phoP (PhoP protein), Yersinia pestis [P74992]

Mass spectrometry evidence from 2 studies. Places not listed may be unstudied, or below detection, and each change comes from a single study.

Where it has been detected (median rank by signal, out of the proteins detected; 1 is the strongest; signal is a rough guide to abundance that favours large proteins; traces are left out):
cultured cells  no. 280 of 1600 (1 study)
flea proventriculus (Yersinia pestis with Xenopsylla cheopis)  no. 550 of 1300 (1 study)

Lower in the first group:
Yersinia pestis KIM10+ grown in LB broth at 21 °C to mid-exponential phase | hdfR deletion vs wild type, grown at 21 °C | 1.6-fold (n=5)